# Sus scrofa MYOM1 (myomesin 1) [A0A5G2QUK3]

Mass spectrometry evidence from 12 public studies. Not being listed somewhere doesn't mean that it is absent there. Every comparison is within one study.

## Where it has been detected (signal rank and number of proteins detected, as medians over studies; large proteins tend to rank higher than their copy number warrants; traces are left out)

  right ventricle: #49 of 5000 (1 study)
  right atrium: #55 of 5200 (1 study)
  heart: #30 of 1400 (1 study)
  left atrium: #59 of 5200 (1 study)
  left ventricle: #59 of 5000 (1 study)
  fermented sausage (Sus scrofa with Lactococcus lactis): #44 of 1900 (1 study)
  heart left ventricle: #64 of 2400 (2 studies, 35 to 93)
  skeletal muscle: #58 of 1900 (2 studies, 41 to 75)
  longissimus dorsi muscle: #110 of 5100 (1 study)
  vocal fold: #68 of 1600 (1 study)
  skeletal muscle: #68 of 780 (1 study)
  heart: #150 of 2400 (1 study)

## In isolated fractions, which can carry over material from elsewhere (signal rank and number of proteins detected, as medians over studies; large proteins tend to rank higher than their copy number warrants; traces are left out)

  heart, extracellular matrix: #82 of 530 (1 study)

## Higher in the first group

  6 months vs 0 months old, large-body Lijiang pigs — longissimus dorsi muscle of large-body Lijiang pigs — 4.3× (n=3)
  6 months vs 0 months old, small-body Lijiang pigs — longissimus dorsi muscle of small-body Lijiang pigs — 3.7× (n=3)

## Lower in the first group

  storage at -2 C for 25 days vs fresh — exudate from pork longissimus lumborum muscle, peptides below 10 kDa — quantified only in fresh (n=3)
  storage at 4 C for 15 days vs fresh — exudate from pork longissimus lumborum muscle, peptides below 10 kDa — quantified only in fresh (n=3)
  storage at 10 C for 72 hours vs fresh — exudate from pork longissimus lumborum muscle, peptides below 10 kDa — 1.9× (n=3)
  storage at 25 C for 15 hours vs fresh — exudate from pork longissimus lumborum muscle, peptides below 10 kDa — 5.4× (n=3)
  Duchenne muscular dystrophy model (DMD exon 52 deletion) vs wild type — skeletal muscle (tibialis cranialis) of 3.5-month-old pigs — 1.9× (n=3)